Title: Nonsense-mediated mRNA decay factor SMG8 (smg-8), Caenorhabditis elegans

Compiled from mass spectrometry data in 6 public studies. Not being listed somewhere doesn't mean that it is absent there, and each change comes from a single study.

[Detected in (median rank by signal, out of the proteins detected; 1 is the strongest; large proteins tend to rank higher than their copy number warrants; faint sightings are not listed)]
- young adult | rank 1500 of 4900 (1 study)
- whole animal | rank 2900 of 5200 (2 studies, 2500 to 3400)
- whole organism | rank 2900 of 4500 (1 study)
- L4 larva | rank 4000 of 6000 (1 study)

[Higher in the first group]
- whole adult Caenorhabditis elegans worms fed E. coli HT115; adult day 12 vs adult day 2, both control RNAi: 1.6-fold (n=5)

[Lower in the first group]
- whole Caenorhabditis elegans worms; ufd-3 mutant vs wild type: 2.3-fold (n=3)